beta-Alanylarginine

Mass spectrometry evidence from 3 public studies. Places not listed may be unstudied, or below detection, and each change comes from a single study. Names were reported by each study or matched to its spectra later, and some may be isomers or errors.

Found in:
• kidney (Mus musculus) — 1 study
• macrophages (Mus musculus) — 1 study

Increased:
• ceftolozane/tazobactam 4.5 g/day vs untreated, at 47 h, in culture supernatant of Pseudomonas aeruginosa CW41 in a hollow-fiber infection model: 8.1× (n=3)
• ceftolozane/tazobactam 9 g/day vs untreated, at 47 h, in culture supernatant of Pseudomonas aeruginosa CW41 in a hollow-fiber infection model: 7.4× (n=3)
• ceftolozane/tazobactam 9 g/day vs untreated, at 143 h, in culture supernatant of Pseudomonas aeruginosa CW41 in a hollow-fiber infection model: 17× (n=3)